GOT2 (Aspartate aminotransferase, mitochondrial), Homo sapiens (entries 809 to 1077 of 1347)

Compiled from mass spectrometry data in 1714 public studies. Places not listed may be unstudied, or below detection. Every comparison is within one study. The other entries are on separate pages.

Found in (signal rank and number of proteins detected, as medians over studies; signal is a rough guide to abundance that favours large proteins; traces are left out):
- MM6 cells  rank 990 of 5900 (1 study)
- blood plasma  rank 360 of 760 (2 studies, 150 to 560)
- iPSC-derived neural stem cells (Homo sapiens with Zika virus)  rank 500 of 1500 (1 study)
- uterosacral ligament  rank 380 of 870 (1 study)
- saliva  rank 390 of 900 (5 studies, 190 to 600)
- iPSC-derived neural stem cells  rank 500 of 1500 (1 study)
- differentiated SH-SY5Y cells  rank 480 of 1300 (1 study)
- testicular peritubular cells  rank 660 of 2600 (2 studies, 600 to 730)
- bone marrow plasma cells  rank 950 of 4900 (2 studies, 920 to 980)
- lymph node perfusate  rank 520 of 1500 (1 study)
- endometrial organoids  rank 440 of 1100 (1 study)
- spinal cord  rank 390 of 820 (1 study)
- WPMY-1 cells  rank 770 of 3100 (1 study)
- cartilage  rank 350 of 620 (1 study)
- SGBS preadipocytes  rank 720 of 2600 (1 study)
- THP-1 cells (Homo sapiens with Mycobacterium marinum)  rank 780 of 3100 (1 study)
- HMC3 cells  rank 1300 of 8100 (2 studies, 380 to 2200)
- THP-1 macrophages  rank 800 of 3200 (11 studies, middle half 470 to 1000)
- U1 cells (Homo sapiens with Human immunodeficiency virus 1)  rank 1100 of 6400 (1 study)
- brown adipocytes  rank 800 of 3100 (1 study)
- lymph node  rank 660 of 2000 (1 study)
- anus  rank 750 of 2600 (1 study)
- BxPC-3 cells  rank 800 of 2800 (4 studies, 200 to 1300)
- sural nerve  rank 450 of 920 (1 study)
- blood neutrophils  rank 880 of 3500 (10 studies, middle half 720 to 1000)
- BE(2)-C cells  rank 1100 of 5400 (2 studies, 96 to 2100)
- semen  rank 650 of 1800 (1 study)
- synovial fibroblasts  rank 990 of 4100 (2 studies, 630 to 1400)
- duodenum  rank 570 of 1300 (2 studies, 320 to 810)
- HEK293T cells (Homo sapiens with Severe acute respiratory syndrome coronavirus 2)  rank 1100 of 5200 (1 study)
- abdominal aorta  rank 380 of 600 (1 study)
- gingiva  rank 600 of 1400 (1 study)
- small intestine epithelium  rank 480 of 890 (1 study)
- blood platelets  rank 810 of 2600 (4 studies, 510 to 1200)
- NP/inner annulus fibrosus  rank 510 of 990 (1 study)
- femoral artery  rank 980 of 3600 (1 study)
- myoblasts  rank 860 of 2700 (2 studies, 320 to 1400)
- subcutaneous adipose tissue  rank 1100 of 3900 (3 studies, 760 to 1100)
- C-33 A cells  rank 630 of 1400 (1 study)
- 3D intestinal model  rank 560 of 1100 (1 study)
- feces (microbial community with Homo sapiens)  rank 680 of 1600 (1 study)
- mature monocyte-derived dendritic cells  rank 1100 of 3800 (1 study)
- aortic valve  rank 1100 of 3800 (1 study)
- K029A cells  rank 1400 of 6600 (1 study)
- cerebellar white matter  rank 520 of 890 (1 study)
- monocytes  rank 940 of 2900 (4 studies, 300 to 1200)
- cerebrospinal fluid  rank 590 of 1100 (8 studies, middle half 490 to 700)
- saliva (microbial community with Homo sapiens)  rank 590 of 1100 (1 study)
- NBL-S cells  rank 1100 of 3900 (1 study)
- coronary artery smooth muscle cells  rank 1100 of 3600 (2 studies, 990 to 1200)
- sputum  rank 870 of 2200 (2 studies, 700 to 1000)
- outer annulus fibrosus  rank 720 of 1500 (1 study)
- maternal-fetal contact region  rank 640 of 1200 (1 study)
- myoblasts (Homo sapiens with Zika virus)  rank 1100 of 3300 (1 study)
- bile  rank 840 of 2000 (2 studies, 660 to 1000)
- circulating osteoprogenitor cells  rank 1000 of 2900 (1 study)
- tear fluid  rank 1000 of 3000 (5 studies, 720 to 1800)
- TIG-3 cells  rank 1600 of 6700 (1 study)
- striatum  rank 560 of 840 (1 study)
- 3D intestinal model (Homo sapiens with Entamoeba histolytica)  rank 690 of 1200 (1 study)
- ocular surface  rank 800 of 1600 (1 study)
- blood  rank 620 of 950 (1 study)
- SW480 and SW620 cells  rank 1200 of 3700 (1 study)
- nasal secretions  rank 760 of 1400 (1 study)
- carotid artery  rank 960 of 2200 (1 study)
- carotid atherosclerotic plaque  rank 1100 of 3000 (2 studies)
- lymphoma cell lines  rank 2000 of 9100 (1 study)
- OCI cells  rank 1100 of 2900 (1 study)
- mammary gland  rank 660 of 950 (1 study)
- neutrophils  rank 1200 of 2900 (5 studies, 690 to 1300)
- infrarenal aorta  rank 1100 of 2300 (1 study)
- SK-MEL-239 cells  rank 1500 of 4700 (1 study)
- cultured adipocytes  rank 1700 of 6000 (1 study)
- visceral adipose tissue  rank 1100 of 2400 (2 studies, 1100 to 1200)
- mural thrombus  rank 980 of 1700 (1 study)
- Flp-In 293 cells  rank 2100 of 7700 (1 study)
- QH cells  rank 1500 of 3500 (1 study)
- adipocytes  rank 1500 of 3700 (2 studies, 630 to 2400)
- memory T cells  rank 2000 of 5500 (1 study)
- naive T cells  rank 2000 of 5400 (1 study)
- bone marrow mesenchymal progenitor cells  rank 1600 of 3500 (1 study)
- LM2 cells  rank 2300 of 7400 (1 study)
- melanoma tumor  rank 1500 of 2700 (1 study)
- bronchoalveolar lavage fluid  rank 1300 of 2000 (3 studies, 870 to 1400)
- HSMM-C3 cells  rank 1900 of 4100 (1 study)
- CD34+ hematopoietic stem/progenitor cells  rank 2500 of 7000 (1 study)
- gingival crevicular fluid (Homo sapiens with microbial community)  rank 1500 of 2500 (1 study)
- uterine fluid  rank 1700 of 2400 (1 study)
- SK-N-BE(2)-C cells  rank 2600 of 4700 (1 study)
- HEK293 Flp-In cells  rank 3500 of 8400 (1 study)
- aortic smooth muscle cells  rank 2900 of 5300 (1 study)

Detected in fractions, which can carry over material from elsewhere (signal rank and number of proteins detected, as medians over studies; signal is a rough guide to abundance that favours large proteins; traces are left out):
- retina, lysis buffer extract  rank 13 of 4400 (1 study)
- K562 cells, mitochondria  rank 14 of 3100 (1 study)
- angular gyrus, Sarkosyl-soluble fraction  rank 16 of 4000 (1 study)
- SH-SY5Y cells, mitochondria  rank 17 of 3000 (1 study)
- retina, RIPA buffer extract  rank 23 of 4600 (1 study)
- angular gyrus, sarkosyl-insoluble fraction  rank 31 of 7500 (1 study)
- U2OS cells, mitochondria-enriched membranes  rank 27 of 3900 (1 study)
- K562 cells, mitochondria soluble fraction  rank 21 of 2200 (1 study)
- cerebral cortex, synaptoneurosomes  rank 33 of 5400 (1 study)
- hippocampus, lysis buffer extract  rank 37 of 4300 (1 study)
- substantia nigra, synaptosomes  rank 23 of 1100 (1 study)
- liver, low-speed pellet  rank 44 of 3600 (1 study)
- PC-3 cells, membranes  rank 50 of 4600 (1 study)
- fibroblasts, mitochondria  rank 36 of 2300 (1 study)
- induced pluripotent stem cells, mitochondria-enriched membranes  rank 43 of 3300 (1 study)
- U2OS cells, mitochondria  rank 38 of 2100 (1 study)
- white matter, extracellular vesicles  rank 49 of 3500 (1 study)
- HEK293F cells, microsomes  rank 52 of 3500 (1 study)
- frontal cortex, aggregate-depleted supernatant  rank 35 of 1500 (1 study)
- HAP1 cells, mitochondria  rank 47 of 2700 (1 study)
- HEK293 cells, mitochondria  rank 50 of 2900 (7 studies, 24 to 59)
- HEK293 cells, soluble fraction  rank 69 of 4300 (1 study)
- U2OS cells, mitochondrial membranes  rank 66 of 3600 (1 study)
- SiHa cells, cytoplasm  rank 56 of 2200 (1 study)
- MIA PaCa-2 cells, soluble fraction  rank 56 of 2000 (1 study)
- Brodmann area 39 cortex, sarkosyl-insoluble fraction  rank 45 of 1200 (1 study)
- cingulate gyrus, sarkosyl-insoluble fraction  rank 43 of 1100 (1 study)
- retinal pigment epithelium, mitochondria-enriched fraction  rank 89 of 4100 (1 study)
- skeletal muscle, mitochondria-enriched fraction  rank 50 of 1100 (1 study)
- BxPC-3 cells, culture medium  rank 79 of 2600 (1 study)
- colorectal cancer cell lines, culture medium  rank 100 of 4100 (1 study)
- brain white matter, myelin  rank 120 of 4600 (1 study)
- hippocampus, RIPA buffer extract  rank 110 of 4200 (1 study)
- HD-MB03 cells, nucleus  rank 80 of 2200 (1 study)
- spinal cord, synaptoneurosomes  rank 140 of 5500 (1 study)
- lung cancer cell lines, culture medium  rank 120 of 4100 (1 study)
- primary hepatocytes, culture medium  rank 58 of 870 (1 study)
- LoVo cells, culture medium  rank 91 of 2100 (1 study)
- glomerulus, cellular fraction  rank 96 of 2300 (1 study)
- kidney tubulointerstitium, cellular fraction  rank 91 of 2000 (1 study)
- MRC-5 cells, extracellular vesicles  rank 62 of 830 (1 study)
- HEK293 cells, nucleus  rank 75 of 1200 (1 study)
- pancreatic ductal adenocarcinoma cells, secretome  rank 120 of 3100 (1 study)
- IMR-90 cells, soluble fraction  rank 180 of 7100 (1 study)
- SH-SY5Y cells, cell surface  rank 100 of 2300 (1 study)
- HEK293T cells, mitochondria  rank 120 of 2800 (3 studies, 34 to 160)
- MDA-MB-231 cells, membranes  rank 140 of 4300 (1 study)
- HUVEC, culture medium  rank 120 of 3100 (1 study)
- glioblastoma cells, mitochondria-associated membranes  rank 200 of 7500 (1 study)
- liver, RIPA-soluble fraction  rank 110 of 2200 (1 study)
- apoptotic bodies, extracellular vesicles  rank 110 of 2200 (1 study)
- frontal cortex, high-speed pellet  rank 76 of 1100 (1 study)
- DiFi cells, supermeres  rank 76 of 1100 (2 studies, 29 to 120)
- liver, S9 fraction  rank 68 of 850 (1 study)
- cancer-associated fibroblasts, culture medium  rank 160 of 4100 (1 study)
- pancreatic cancer cell lines, culture medium  rank 170 of 4100 (1 study)
- prefrontal cortex, large extracellular vesicles  rank 87 of 1100 (1 study)
- HEK293F cells, cytoplasm  rank 200 of 5700 (1 study)
- substantia nigra, neuromelanin granules  rank 120 of 1800 (1 study)
- fibroblasts, mitochondria-enriched membranes  rank 160 of 3100 (1 study)
- HPDE cells, culture medium  rank 120 of 2000 (1 study)
- K562 cells, NP-40-soluble fraction  rank 210 of 5400 (1 study)
- HEK293T cells, lysosomes  rank 150 of 2700 (1 study)
- endometrial stromal cells, culture medium  rank 75 of 620 (1 study)
- C-33 A cells, cytoplasm  rank 150 of 2300 (1 study)
- prostate cancer cells, culture medium  rank 180 of 3600 (2 studies, 180 to 190)
- liver, microsomes  rank 200 of 3800 (1 study)
- glioblastoma cells, culture medium  rank 160 of 2300 (2 studies, 140 to 180)
- DOK cells, migrasomes  rank 150 of 2300 (1 study)
- HCT116 cells, nucleus  rank 210 of 4100 (2 studies, 160 to 260)
- RKO cells, culture medium  rank 160 of 2200 (1 study)
- HCT116 cells, mitochondria  rank 150 of 1900 (2 studies, 37 to 260)
- MOLM-13 cells, mitochondria  rank 160 of 2100 (1 study)
- iPSC-derived motor neurons, synaptosomes  rank 200 of 3300 (1 study)
- HBEC34-KT cells, culture medium  rank 250 of 5000 (1 study)
- kidney tubulointerstitium, extracellular matrix-enriched fraction  rank 140 of 1500 (1 study)
- lung microvascular endothelial cells, culture medium  rank 61 of 300 (1 study)
- bronchial epithelial cells, mucus  rank 220 of 4000 (1 study)
- foreskin fibroblasts, cytoplasm  rank 280 of 5900 (1 study)
- H1650 cells, culture medium  rank 98 of 730 (1 study)
- umbilical vein endothelial cells, mitochondria  rank 200 of 2900 (1 study)
- iPSC-derived cardiac fibroblast matrix, decellularized extracellular matrix  rank 280 of 5700 (1 study)
- trophectoderm stem cells, nanovesicles  rank 170 of 2100 (1 study)
- HPDE H6c7 cells, culture medium  rank 85 of 510 (1 study)
- activated naive B cells, organelles  rank 83 of 470 (1 study)
- MCF7 cells, nucleus  rank 120 of 980 (1 study)
- stomach, ultrafiltrate fraction (<10 kDa)  rank 80 of 410 (1 study)
- blood plasma, depleted of abundant proteins  rank 180 of 2200 (3 studies, 94 to 590)
- RPMI 8226 cells, cell surface  rank 210 of 2900 (2 studies, 49 to 380)
- nasal epithelial cells, mucus  rank 250 of 4000 (1 study)
- MCF7 cells, membrane and organelle fraction  rank 170 of 1800 (1 study)
- SW480 cells, culture medium  rank 250 of 3700 (2 studies, 240 to 250)
- keratinocytes, culture medium  rank 150 of 1400 (2 studies, 140 to 160)
- HNSCC cell lines, culture medium  rank 230 of 3000 (1 study)
- Huh7 cells, cytoplasm  rank 320 of 5700 (1 study)
- MIA PaCa-2 cells, culture medium  rank 220 of 2500 (3 studies, 87 to 240)
- fibroblasts, organelles  rank 360 of 6700 (1 study)
- HCC4018 cells, culture medium  rank 170 of 1500 (1 study)
- brain, extracellular matrix  rank 160 of 1200 (1 study)
- BEAS-2B cells, cytoplasm  rank 280 of 3800 (1 study)
- gastric mucus, mucus  rank 140 of 970 (1 study)
- COLO 205 cells, culture medium  rank 220 of 2200 (1 study)
- WI-26 fibroblasts, culture medium  rank 210 of 2000 (1 study)
- OVCAR-8 cells, cell surface  rank 170 of 1300 (1 study)
- A431 cells, culture medium  rank 160 of 1100 (1 study)
- HEK293T cells, FUS droplets  rank 230 of 2400 (1 study)
- TOM-1 cells, cell surface  rank 230 of 2300 (1 study)
- substantia nigra pars compacta, neuromelanin granules  rank 160 of 1200 (1 study)
- KM12L4a cells, culture medium  rank 250 of 2700 (1 study)
- liver, mitochondria  rank 110 of 480 (1 study)
- fibroblasts, culture medium  rank 210 of 1700 (1 study)
- brain, extracellular vesicles  rank 250 of 2400 (2 studies, 130 to 370)
- K562 cells, mitochondria insoluble fraction  rank 260 of 2700 (1 study)
- engineered vascular tissue, soluble extract  rank 460 of 8100 (1 study)
- middle frontal gyrus, membranes  rank 210 of 1700 (1 study)
- LN-18 cells, culture medium  rank 120 of 510 (1 study)
- Caco-2 cells, culture medium  rank 240 of 2100 (2 studies, 160 to 320)
- dental pulp stem cells, culture medium  rank 250 of 2300 (1 study)
- SW1573 cells, culture medium  rank 160 of 970 (1 study)
- T128 cells, cell surface  rank 280 of 2800 (1 study)
- bronchial epithelial cells, apical secretome  rank 120 of 500 (1 study)
- MDA-MB-231 cells, culture medium  rank 280 of 2700 (3 studies, 210 to 360)
- fibroblasts, organelles (Homo sapiens with Murine respirovirus)  rank 440 of 6700 (1 study)
- 1411H cells, culture medium  rank 170 of 990 (1 study)
- A549 cells, culture medium  rank 300 of 2900 (2 studies, 210 to 380)
- H1703 cells, culture medium  rank 180 of 1100 (1 study)
- HepG2 cells, culture medium  rank 190 of 1100 (1 study)
- NCCIT cells, membranes  rank 320 of 3400 (1 study)
- spinal microtissues, culture medium  rank 160 of 830 (1 study)
- PC-3 cells, extracellular vesicles  rank 340 of 3600 (1 study)
- blood plasma, extracellular vesicles  rank 290 of 2700 (2 studies, 240 to 340)
- MDA-MB-468 cells, culture medium  rank 290 of 2400 (1 study)
- glomerulus, extracellular matrix-enriched fraction  rank 190 of 1100 (1 study)
- bone marrow mesenchymal stromal cells, culture medium  rank 260 of 1900 (1 study)
- BV-173 cells, cell surface  rank 310 of 2500 (1 study)
- IMR-90 cells, lysosomes  rank 220 of 1300 (1 study)
- MRC-5 cells, membranes  rank 180 of 870 (1 study)
- caudate nucleus, extracellular vesicles  rank 180 of 840 (1 study)
- HCT116 cells, cytoplasm  rank 340 of 3000 (2 studies, 250 to 430)
- 16HBE14o- cells, microvesicles  rank 390 of 3800 (1 study)
- HaCaT cells, culture medium  rank 210 of 1100 (3 studies, 95 to 360)
- T98G cells, culture medium  rank 140 of 450 (1 study)
- brain microvascular endothelial cells, culture medium  rank 260 of 1700 (1 study)
- endothelial cells, soluble fraction  rank 150 of 530 (1 study)
- adipocytes, culture medium  rank 260 of 1600 (1 study)
- HT-29 cells, culture medium  rank 300 of 2200 (1 study)
- stomach, ultrafiltrate below 10 kDa  rank 270 of 1700 (1 study)
- fibroblasts, nucleus  rank 540 of 6600 (1 study)
- K562 cells, lysosomes  rank 410 of 3700 (1 study)
- prefrontal cortex, extracellular vesicles  rank 200 of 820 (1 study)
- MIA PaCa-2 cells, membranes  rank 330 of 2300 (1 study)
- LS1034 cells, culture medium  rank 520 of 5700 (1 study)
- MCF-7 cells, culture medium  rank 170 of 580 (1 study)
- AMO-1 cells, cell surface  rank 410 of 3300 (3 studies, 360 to 650)
- HEK293T cells, mitoribosomes  rank 170 of 580 (1 study)
- HEK293T cells, culture medium  rank 290 of 1600 (1 study)
- H1299 cells, extracellular vesicles  rank 190 of 640 (1 study)
- fibroblasts, nucleus (Homo sapiens with Murine respirovirus)  rank 600 of 6600 (1 study)
- brain, total lysate  rank 250 of 1100 (1 study)
- HF-TERT fibroblasts, cell surface (Homo sapiens with human cytomegalovirus)  rank 310 of 1700 (1 study)
- NCI-H2081 cells, culture medium  rank 280 of 1400 (1 study)
- LNCaP cells, extracellular vesicles  rank 470 of 3800 (1 study)
- brain, sarkosyl-insoluble fraction  rank 380 of 2500 (1 study)
- induced pluripotent stem cells, culture medium  rank 300 of 1600 (1 study)
- lung, soluble fraction  rank 370 of 2300 (1 study)
- MDA-MB-231 cells, mitochondria  rank 350 of 2100 (1 study)
- LAPC-4 cells, extracellular vesicles  rank 580 of 5600 (1 study)
- liver, RIPA-insoluble fraction  rank 310 of 1600 (1 study)
- RPE1 cells, DNA-protein cross-links  rank 380 of 2200 (1 study)
- HEK293 cells, exported nanoparticle-condensate complexes  rank 410 of 2500 (1 study)
- umbilical vein endothelial cells, mitochondria (Homo sapiens with Acinetobacter baumannii)  rank 410 of 2600 (1 study)
- stem cells from human exfoliated deciduous teeth, culture medium  rank 380 of 2100 (1 study)
- skin, amyloid fibril extract  rank 360 of 1900 (1 study)
- N/TERT keratinocytes, cell surface  rank 450 of 2800 (1 study)
- BJAB cells, cell surface  rank 260 of 940 (1 study)
- pancreatic cancer cells, culture medium  rank 310 of 1300 (1 study)
- HUVEC, extracellular matrix deposit  rank 350 of 1700 (1 study)
- BLaER1 cells, chromatin  rank 600 of 4800 (1 study)